# cutR (Transcriptional regulatory protein CutR), Streptomyces coelicolor [P0A4I1]

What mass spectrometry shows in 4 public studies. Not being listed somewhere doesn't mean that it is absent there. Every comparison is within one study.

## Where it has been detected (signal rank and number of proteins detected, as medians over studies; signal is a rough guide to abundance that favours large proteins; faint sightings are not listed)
- cultured cells: no. 650 of 1900 (4 studies, 460 to 900)

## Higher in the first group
- strain 2H1A vs wild type [Streptomyces coelicolor colonies grown on SFM agar]: 2-fold (n=3)
- strain 8H1B vs wild type [Streptomyces coelicolor colonies grown on SFM agar]: 1.9-fold (n=3)
- strain 9H1B vs wild type [Streptomyces coelicolor colonies grown on SFM agar]: 2.1-fold (n=3)
- atrA overexpression vs empty vector, both in scbA deletion strain, 27 h [Streptomyces coelicolor A3(2) scbA deletion strains grown on solid 79NG medium]: 1.7-fold (n=3)